Title: Xenopus tropicalis Cathepsin C (ctsc)

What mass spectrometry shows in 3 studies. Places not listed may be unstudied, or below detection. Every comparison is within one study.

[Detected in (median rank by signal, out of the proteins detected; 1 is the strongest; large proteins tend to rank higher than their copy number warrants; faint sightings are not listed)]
  embryo | #160 of 1900 (1 study)
  stratum corneum | #120 of 290 (1 study)

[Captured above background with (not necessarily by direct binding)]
  anti-HA immunoprecipitates from stage 8 Xenopus tropicalis embryos; HA-E2f1 pull-down vs control pull-down: 4.9-fold (n=2)